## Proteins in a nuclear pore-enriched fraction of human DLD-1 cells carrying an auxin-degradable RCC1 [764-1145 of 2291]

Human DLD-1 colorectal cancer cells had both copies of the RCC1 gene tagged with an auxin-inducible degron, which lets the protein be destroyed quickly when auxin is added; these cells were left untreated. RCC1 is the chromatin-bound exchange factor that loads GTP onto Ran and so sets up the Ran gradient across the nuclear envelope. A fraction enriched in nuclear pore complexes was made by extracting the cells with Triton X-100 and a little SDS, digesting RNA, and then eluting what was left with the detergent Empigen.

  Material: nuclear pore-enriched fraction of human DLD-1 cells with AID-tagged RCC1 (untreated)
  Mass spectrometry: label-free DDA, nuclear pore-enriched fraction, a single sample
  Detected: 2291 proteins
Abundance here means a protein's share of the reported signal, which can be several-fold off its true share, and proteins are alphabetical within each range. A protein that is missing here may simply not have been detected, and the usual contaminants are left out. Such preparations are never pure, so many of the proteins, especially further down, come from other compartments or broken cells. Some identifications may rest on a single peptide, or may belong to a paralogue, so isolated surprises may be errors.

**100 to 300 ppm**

| symbol | protein |
| --- | --- |
| ABI2 | Abl interactor 2 |
| ACTR5 | Actin-related protein 5 |
| AFF4 | AF4/FMR2 family member 4 |
| AQR | RNA helicase aquarius |
| ATXN2L | Ataxin-2-like protein |
| BAZ1B | Tyrosine-protein kinase BAZ1B |
| CAVIN1 | Caveolae-associated protein 1 |
| CBX1 | Chromobox protein homolog 1 |
| CDK1 | Cyclin-dependent kinase 1 |
| CDK12 | Cyclin-dependent kinase 12 |
| CFL1 | Cofilin-1 |
| CHAF1B | Chromatin assembly factor 1 subunit B |
| CLTA | Clathrin light chain A |
| COIL | Coilin |
| CPSF4 | Cleavage and polyadenylation specificity factor subunit 4 |
| CSNK1G3 | Casein kinase I isoform gamma-3 |
| CUSTOS | Protein CUSTOS |
| CWC15 | Spliceosome-associated protein CWC15 homolog |
| DCAF13 | DDB1- and CUL4-associated factor 13 |
| DDB2 | DNA damage-binding protein 2 |
| DYRK1A | Dual specificity tyrosine-phosphorylation-regulated kinase 1A |
| EDF1 | Endothelial differentiation-related factor 1 |
| EIF2AK2 | Interferon-induced, double-stranded RNA-activated protein kinase |
| EIF3B | Eukaryotic translation initiation factor 3 subunit B |
| ENAH | Protein enabled homolog |
| ERLIN2 | Erlin-2 |
| EXOSC3 | Exosome complex component RRP40 |
| EXOSC9 | Exosome complex component RRP45 |
| GAR1 | H/ACA ribonucleoprotein complex subunit 1 |
| GTF2F1 | General transcription factor IIF subunit 1 |
| HELLS | Lymphoid-specific helicase |
| HSP90AB1 | Heat shock protein HSP 90-beta |
| IMMT | MICOS complex subunit MIC60 |
| ITPRID2 | Protein ITPRID2 |
| KDM5A | Lysine-specific demethylase 5A |
| KRI1 | Protein KRI1 homolog |
| LUC7L2 | Putative RNA-binding protein Luc7-like 2 |
| MAL2 | Protein MAL2 |
| MAP4K4 | Mitogen-activated protein kinase kinase kinase kinase 4 |
| MOGS | Mannosyl-oligosaccharide glucosidase |
| NCKAP1 | Nck-associated protein 1 |
| NEBL | Nebulette |
| NFRKB | Nuclear factor related to kappa-B-binding protein |
| NSMCE2 | E3 SUMO-protein ligase NSE2 |
| NUMB | Protein numb homolog |
| PHC3 | Polyhomeotic-like protein 3 |
| PQBP1 | Polyglutamine-binding protein 1 |
| PRKCI | Protein kinase C iota type |
| RAC1 | Ras-related C3 botulinum toxin substrate 1 |
| RPL24 | Large ribosomal subunit protein eL24 |
| SCAF11 | Protein SCAF11 |
| SCRIB | Protein scribble homolog |
| SF3B4 | Splicing factor 3B subunit 4 |
| SH3D19 | SH3 domain-containing protein 19 |
| SHMT2 | Serine hydroxymethyltransferase, mitochondrial |
| SKIC8 | Superkiller complex protein 8 |
| SNX9 | Sorting nexin-9 |
| SORBS1 | Sorbin and SH3 domain-containing protein 1 |
| SPTBN2 | Spectrin beta chain, non-erythrocytic 2 |
| SUMO1 | Small ubiquitin-related modifier 1 |
| TAOK1 | Serine/threonine-protein kinase TAO1 |
| TFCP2 | Alpha-globin transcription factor CP2 |
| TXLNG | Gamma-taxilin |
| WTAP | Pre-mRNA-splicing regulator WTAP |
| YARS2 | Tyrosine--tRNA ligase, mitochondrial |
| ZMYM3 | Zinc finger MYM-type protein 3 |
| ZNF326 | DBIRD complex subunit ZNF326 |

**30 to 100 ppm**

| gene | protein name |
| --- | --- |
| AAK1 | AP2-associated protein kinase 1 |
| ABCC1 | Multidrug resistance-associated protein 1 |
| ABCE1 | ATP-binding cassette sub-family E member 1 |
| ACAA1 | 3-ketoacyl-CoA thiolase, peroxisomal |
| ACAT1 | Acetyl-CoA acetyltransferase, mitochondrial |
| ACLY | ATP-citrate synthase |
| ACTR1A | Alpha-centractin |
| AGFG1 | Arf-GAP domain and FG repeat-containing protein 1 |
| ALDH16A1 | Aldehyde dehydrogenase family 16 member A1 |
| ANAPC7 | Anaphase-promoting complex subunit 7 |
| ANLN | Anillin |
| APOBEC3B | DNA dC->dU-editing enzyme APOBEC-3B |
| ARHGAP17 | Rho GTPase-activating protein 17 |
| ARHGEF2 | Rho guanine nucleotide exchange factor 2 |
| ARID1B | AT-rich interactive domain-containing protein 1B |
| ARL6IP4 | ADP-ribosylation factor-like protein 6-interacting protein 4 |
| ATP6V0A1 | V-type proton ATPase 116 kDa subunit a 1 |
| ATP6V1B2 | V-type proton ATPase subunit B, brain isoform |
| ATP8B1 | Phospholipid-transporting ATPase IC |
| BCL7A | B-cell CLL/lymphoma 7 protein family member A |
| BCL7C | B-cell CLL/lymphoma 7 protein family member C |
| BMI1 | Polycomb complex protein BMI-1 |
| BOD1L1 | Biorientation of chromosomes in cell division protein 1-like 1 |
| BRD7 | Bromodomain-containing protein 7 |
| BRD9 | Bromodomain-containing protein 9 |
| BSG | Basigin |
| C1orf226 | Uncharacterized protein C1orf226 |
| CALR | Calreticulin |
| CAPRIN1 | Caprin-1 |
| CBX2 | Chromobox protein homolog 2 |
| CBX4 | E3 SUMO-protein ligase CBX4 |
| CCAR1 | Cell division cycle and apoptosis regulator protein 1 |
| CCDC50 | Coiled-coil domain-containing protein 50 |
| CCNT1 | Cyclin-T1 |
| CCT2 | T-complex protein 1 subunit beta |
| CCT3 | T-complex protein 1 subunit gamma |
| CCT8 | T-complex protein 1 subunit theta |
| CD2BP2 | CD2 antigen cytoplasmic tail-binding protein 2 |
| CDC42 | Cell division control protein 42 homolog |
| CDC73 | Parafibromin |
| CDCA5 | Sororin |
| CDH3 | Cadherin-3 |
| CDKN2AIP | CDKN2A-interacting protein |
| CEBPB | CCAAT/enhancer-binding protein beta |
| CENPB | Major centromere autoantigen B |
| CEP170 | Centrosomal protein of 170 kDa |
| CEP68 | Centrosomal protein of 68 kDa |
| CHAF1A | Chromatin assembly factor 1 subunit A |
| CKAP2 | Cytoskeleton-associated protein 2 |
| CLP1 | Polyribonucleotide 5'-hydroxyl-kinase Clp1 |
| CLU | Clusterin |
| CPSF3 | Cleavage and polyadenylation specificity factor subunit 3 |
| CROCC | Rootletin |
| CRYBG2 | Beta/gamma crystallin domain-containing protein 2 |
| CSNK1A1 | Casein kinase I isoform alpha |
| CSTF2T | Cleavage stimulation factor subunit 2 tau variant |
| CUL3 | Cullin-3 |
| CXADR | Coxsackievirus and adenovirus receptor |
| CXXC1 | CXXC-type zinc finger protein 1 |
| DDX27 | Probable ATP-dependent RNA helicase DDX27 |
| DDX3Y | ATP-dependent RNA helicase DDX3Y |
| DDX42 | ATP-dependent RNA helicase DDX42 |
| DDX50 | ATP-dependent RNA helicase DDX50 |
| DECR1 | 2,4-dienoyl-CoA reductase [(3E)-enoyl-CoA-producing], mitochondrial |
| DHX57 | Putative ATP-dependent RNA helicase DHX57 |
| DLG5 | Disks large homolog 5 |
| DNAJA1 | DnaJ homolog subfamily A member 1 |
| DNAJA2 | DnaJ homolog subfamily A member 2 |
| DNAJB1 | DnaJ homolog subfamily B member 1 |
| DOCK7 | Dedicator of cytokinesis protein 7 |
| DTX3L | E3 ubiquitin-protein ligase DTX3L |
| EBNA1BP2 | Probable rRNA-processing protein EBP2 |
| EEFSEC | Selenocysteine-specific elongation factor |
| EHMT1 | Histone-lysine N-methyltransferase EHMT1 |
| EHMT2 | Histone-lysine N-methyltransferase EHMT2 |
| EIF3I | Eukaryotic translation initiation factor 3 subunit I |
| EIF5A | Eukaryotic translation initiation factor 5A-1 |
| EIF6 | Eukaryotic translation initiation factor 6 |
| ELAVL1 | ELAV-like protein 1 |
| ELOA | Elongin-A |
| EMC1 | ER membrane protein complex subunit 1 |
| EML3 | Echinoderm microtubule-associated protein-like 3 |
| EPB41L5 | Band 4.1-like protein 5 |
| EPC2 | Enhancer of polycomb homolog 2 |
| ERH | Enhancer of rudimentary homolog |
| ETF1 | Eukaryotic peptide chain release factor subunit 1 |
| EXOSC1 | Exosome complex component CSL4 |
| EXOSC2 | Exosome complex component RRP4 |
| EXOSC4 | Exosome complex component RRP41 |
| EXOSC5 | Exosome complex component RRP46 |
| EXOSC8 | Exosome complex component RRP43 |
| FAM98A | Protein FAM98A |
| FNBP4 | Formin-binding protein 4 |
| FNDC3A | Fibronectin type-III domain-containing protein 3A |
| FOCAD | Focadhesin |
| FOSL2 | Fos-related antigen 2 |
| FRG1 | Protein FRG1 |
| FTSJ3 | pre-rRNA 2'-O-ribose RNA methyltransferase FTSJ3 |
| G3BP1 | Ras GTPase-activating protein-binding protein 1 |
| G3BP2 | Ras GTPase-activating protein-binding protein 2 |
| GATA6 | Transcription factor GATA-6 |
| GIPC1 | PDZ domain-containing protein GIPC1 |
| GLE1 | mRNA export factor GLE1 |
| GLIPR2 | Golgi-associated plant pathogenesis-related protein 1 |
| GNL3 | Guanine nucleotide-binding protein-like 3 |
| GPC1 | Glypican-1 |
| GSK3B | Glycogen synthase kinase-3 beta |
| HADHA | Trifunctional enzyme subunit alpha, mitochondrial |
| HADHB | Trifunctional enzyme subunit beta, mitochondrial |
| HDLBP | Vigilin |
| HMGN1 | Non-histone chromosomal protein HMG-14 |
| HNRNPDL | Heterogeneous nuclear ribonucleoprotein D-like |
| HNRNPH1 | Heterogeneous nuclear ribonucleoprotein H |
| HNRNPH3 | Heterogeneous nuclear ribonucleoprotein H3 |
| HSPB1 | Heat shock protein beta-1 |
| HSPD1 | 60 kDa heat shock protein, mitochondrial |
| HSPE1 | 10 kDa heat shock protein, mitochondrial |
| ILKAP | Integrin-linked kinase-associated serine/threonine phosphatase 2C |
| ISOC1 | Isochorismatase domain-containing protein 1 |
| ITPR3 | Inositol 1,4,5-trisphosphate-gated calcium channel ITPR3 |
| KIF20B | Kinesin-like protein KIF20B |
| KIF5B | Kinesin-1 heavy chain |
| KLF5 | Krueppel-like factor 5 |
| KPNA2 | Importin subunit alpha-1 |
| L3MBTL2 | Lethal(3)malignant brain tumor-like protein 2 |
| L3MBTL3 | Lethal(3)malignant brain tumor-like protein 3 |
| LAMB3 | Laminin subunit beta-3 |
| LASP1 | LIM and SH3 domain protein 1 |
| LENG8 | Leukocyte receptor cluster member 8 |
| LEO1 | RNA polymerase-associated protein LEO1 |
| LIN54 | Protein lin-54 homolog |
| LIN7C | Protein lin-7 homolog C |
| LRCH4 | Leucine-rich repeat and calponin homology domain-containing protein 4 |
| LRRC47 | Leucine-rich repeat-containing protein 47 |
| LYN | Tyrosine-protein kinase Lyn |
| LZTS2 | Leucine zipper putative tumor suppressor 2 |
| MACROH2A1 | Core histone macro-H2A.1 |
| MAD1L1 | Mitotic spindle assembly checkpoint protein MAD1 |
| MAGT1 | Dolichyl-diphosphooligosaccharide--protein glycosyltransferase subunit MAGT1 |
| MAK16 | Protein MAK16 homolog |
| MBD2 | Methyl-CpG-binding domain protein 2 |
| MEAF6 | Chromatin modification-related protein MEAF6 |
| MED13L | Mediator of RNA polymerase II transcription subunit 13-like |
| MED19 | Mediator of RNA polymerase II transcription subunit 19 |
| MED20 | Mediator of RNA polymerase II transcription subunit 20 |
| MED23 | Mediator of RNA polymerase II transcription subunit 23 |
| MED25 | Mediator of RNA polymerase II transcription subunit 25 |
| MEN1 | Menin |
| MIDEAS | Mitotic deacetylase-associated SANT domain protein |
| MLF2 | Myeloid leukemia factor 2 |
| MORF4L1 | Mortality factor 4-like protein 1 |
| MPG | DNA-3-methyladenine glycosylase |
| MSH3 | DNA mismatch repair protein Msh3 |
| MTCL1 | Microtubule cross-linking factor 1 |
| MTUS1 | Microtubule-associated tumor suppressor 1 |
| MUC5AC | Mucin-5AC |
| MVP | Major vault protein |
| MYO5B | Unconventional myosin-Vb |
| MYOF | Myoferlin |
| NCOA6 | Nuclear receptor coactivator 6 |
| NELFE | Negative elongation factor E |
| NFIC | Nuclear factor 1 C-type |
| NFXL1 | NF-X1-type zinc finger protein NFXL1 |
| NHP2 | H/ACA ribonucleoprotein complex subunit 2 |
| NIBAN2 | Protein Niban 2 |
| NOP14 | Nucleolar protein 14 |
| NPM3 | Nucleoplasmin-3 |
| NRF1 | Nuclear respiratory factor 1 |
| NSD2 | Histone-lysine N-methyltransferase NSD2 |
| NSMCE4A | Non-structural maintenance of chromosomes element 4 homolog A |
| NUFIP2 | FMR1-interacting protein NUFIP2 |
| NUP42 | Nucleoporin NUP42 |
| ORC3 | Origin recognition complex subunit 3 |
| PACSIN3 | Protein kinase C and casein kinase substrate in neurons protein 3 |
| PAICS | Bifunctional phosphoribosylaminoimidazole carboxylase/phosphoribosylaminoimidazole succinocarboxamide synthetase |
| PAK4 | Serine/threonine-protein kinase PAK 4 |
| PARD6B | Partitioning defective 6 homolog beta |
| PAXBP1 | PAX3- and PAX7-binding protein 1 |
| PCBP2 | Poly(rC)-binding protein 2 |
| PCM1 | Pericentriolar material 1 protein |
| PDIA5 | Protein disulfide-isomerase A5 |
| PELP1 | Proline-, glutamic acid- and leucine-rich protein 1 |
| PHC2 | Polyhomeotic-like protein 2 |
| PHGDH | D-3-phosphoglycerate dehydrogenase |
| PHIP | PH-interacting protein |
| PINX1 | PIN2/TERF1-interacting telomerase inhibitor 1 |
| POLR1E | DNA-directed RNA polymerase I subunit RPA49 |
| POLR1F | DNA-directed RNA polymerase I subunit RPA43 |
| POLR2A | DNA-directed RNA polymerase II subunit RPB1 |
| PPFIA1 | Liprin-alpha-1 |
| PPIF | Peptidyl-prolyl cis-trans isomerase F, mitochondrial |
| PPIL1 | Peptidyl-prolyl cis-trans isomerase-like 1 |
| PPIL2 | RING-type E3 ubiquitin-protein ligase PPIL2 |
| PPIL4 | Peptidyl-prolyl cis-trans isomerase-like 4 |
| PPP1CA | Serine/threonine-protein phosphatase PP1-alpha catalytic subunit |
| PPP1R12C | Protein phosphatase 1 regulatory subunit 12C |
| PPP1R8 | Nuclear inhibitor of protein phosphatase 1 |
| PPP1R9A | Neurabin-1 |
| PPWD1 | Peptidylprolyl isomerase domain and WD repeat-containing protein 1 |
| PRNP | Major prion protein |
| PRRC2A | Protein PRRC2A |
| PRRC2C | Protein PRRC2C |
| PTPN2 | Tyrosine-protein phosphatase non-receptor type 2 |
| PWP1 | Periodic tryptophan protein 1 homolog |
| PYCR2 | Pyrroline-5-carboxylate reductase 2 |
| RBM12B | RNA-binding protein 12B |
| RBM17 | Splicing factor 45 |
| RBMXL1 | RNA binding motif protein, X-linked-like-1 |
| RNF2 | E3 ubiquitin-protein ligase RING2 |
| RNGTT | mRNA-capping enzyme |
| RPL11 | Large ribosomal subunit protein uL5 |
| RPL12 | Large ribosomal subunit protein uL11 |
| RPL14 | Large ribosomal subunit protein eL14 |
| RPL18 | Large ribosomal subunit protein eL18 |
| RPL22 | Large ribosomal subunit protein eL22 |
| RPL28 | Large ribosomal subunit protein eL28 |
| RPL30 | Large ribosomal subunit protein eL30 |
| RPL7A | Large ribosomal subunit protein eL8 |
| RPL9 | Large ribosomal subunit protein uL6 |
| RPLP1 | Large ribosomal subunit protein P1 |
| RPS10 | Small ribosomal subunit protein eS10 |
| RPS11 | Small ribosomal subunit protein uS17 |
| RPS12 | Small ribosomal subunit protein eS12 |
| RPS15 | Small ribosomal subunit protein uS19 |
| RPS18 | Small ribosomal subunit protein uS13 |
| RPS19 | Small ribosomal subunit protein eS19 |
| RPS20 | Small ribosomal subunit protein uS10 |
| RPS23 | Small ribosomal subunit protein uS12 |
| RPS5 | Small ribosomal subunit protein uS7 |
| RPS6 | Small ribosomal subunit protein eS6 |
| RPS7 | Small ribosomal subunit protein eS7 |
| RREB1 | Ras-responsive element-binding protein 1 |
| RSBN1 | Lysine-specific demethylase 9 |
| RSBN1L | Lysine-specific demethylase RSBN1L |
| RSRC2 | Arginine/serine-rich coiled-coil protein 2 |
| RYBP | RING1 and YY1-binding protein |
| S100A10 | Protein S100-A10 |
| SAP130 | Histone deacetylase complex subunit SAP130 |
| SATB2 | DNA-binding protein SATB2 |
| SCAF4 | SR-related and CTD-associated factor 4 |
| SDCBP | Syntenin-1 |
| SEC23B | Protein transport protein Sec23B |
| SEPTIN6 | Septin-6 |
| SF3A2 | Splicing factor 3A subunit 2 |
| SH3PXD2B | SH3 and PX domain-containing protein 2B |
| SHKBP1 | SH3KBP1-binding protein 1 |
| SHROOM3 | Protein Shroom3 |
| SIPA1L3 | Signal-induced proliferation-associated 1-like protein 3 |
| SKP1 | S-phase kinase-associated protein 1 |
| SLAIN2 | SLAIN motif-containing protein 2 |
| SLC12A2 | Solute carrier family 12 member 2 |
| SMC2 | Structural maintenance of chromosomes protein 2 |
| SMC4 | Structural maintenance of chromosomes protein 4 |
| SMNDC1 | Survival of motor neuron-related-splicing factor 30 |
| SNRNP27 | U4/U6.U5 small nuclear ribonucleoprotein 27 kDa protein |
| SNRPD2 | Small nuclear ribonucleoprotein Sm D2 |
| SORBS2 | Sorbin and SH3 domain-containing protein 2 |
| SP3 | Transcription factor Sp3 |
| SPECC1L | Cytospin-A |
| SPEN | Msx2-interacting protein |
| SPOUT1 | 28S rRNA (uridine-N(3))-methyltransferase |
| SQSTM1 | Sequestosome-1 |
| SRPRA | Signal recognition particle receptor subunit alpha |
| SRSF10 | Serine/arginine-rich splicing factor 10 |
| SRSF5 | Serine/arginine-rich splicing factor 5 |
| SRSF9 | Serine/arginine-rich splicing factor 9 |
| SS18 | Protein SSXT |
| SUMO2 | Small ubiquitin-related modifier 2 |
| SUV39H2 | Histone-lysine N-methyltransferase SUV39H2 |
| TAF1 | Transcription initiation factor TFIID subunit 1 |
| TAF2 | Transcription initiation factor TFIID subunit 2 |
| TBC1D10B | TBC1 domain family member 10B |
| TBL1XR1 | F-box-like/WD repeat-containing protein TBL1XR1 |
| TBL2 | Transducin beta-like protein 2 |
| TCF20 | Transcription factor 20 |
| TENT4B | Terminal nucleotidyltransferase 4B |
| TFRC | Transferrin receptor protein 1 |
| TLK1 | Serine/threonine-protein kinase tousled-like 1 |
| TLK2 | Serine/threonine-protein kinase tousled-like 2 |
| TMA16 | Translation machinery-associated protein 16 |
| TMEM43 | Transmembrane protein 43 |
| TNC | Tenascin |
| TNS3 | Tensin-3 |
| TOR1AIP1 | Torsin-1A-interacting protein 1 |
| TRA2A | Transformer-2 protein homolog alpha |
| TRAF4 | TNF receptor-associated factor 4 |
| TRIP12 | E3 ubiquitin-protein ligase TRIP12 |
| TRMT1L | tRNA (guanine(27)-N(2))-dimethyltransferase |
| TUBB3 | Tubulin beta-3 chain |
| TUFM | Elongation factor Tu, mitochondrial |
| TWF2 | Twinfilin-2 |
| TXLNA | Alpha-taxilin |
| UHRF2 | E3 ubiquitin-protein ligase UHRF2 |
| UTP20 | Small subunit processome component 20 homolog |
| UTP3 | Something about silencing protein 10 |
| VAPA | Vesicle-associated membrane protein-associated protein A |
| VPS72 | Vacuolar protein sorting-associated protein 72 homolog |
| VRK2 | Serine/threonine-protein kinase VRK2 |
| WAC | WW domain-containing adapter protein with coiled-coil |
| WASL | Actin nucleation-promoting factor WASL |
| WDR46 | WD repeat-containing protein 46 |
| WIZ | Protein Wiz |
| YBX1 | Y-box-binding protein 1 |
| YTHDC1 | YTH domain-containing protein 1 |
| YTHDC2 | 3'-5' RNA helicase YTHDC2 |
| YTHDF1 | YTH domain-containing family protein 1 |
| YTHDF2 | YTH domain-containing family protein 2 |
| YTHDF3 | YTH domain-containing family protein 3 |
| ZBTB7A | Zinc finger and BTB domain-containing protein 7A |
| ZC3H13 | Zinc finger CCCH domain-containing protein 13 |
| ZC3H14 | Zinc finger CCCH domain-containing protein 14 |
| ZC3H18 | Zinc finger CCCH domain-containing protein 18 |
| ZDHHC5 | Palmitoyltransferase ZDHHC5 |
| ZHX1 | Zinc fingers and homeoboxes protein 1 |
| ZNF318 | Zinc finger protein 318 |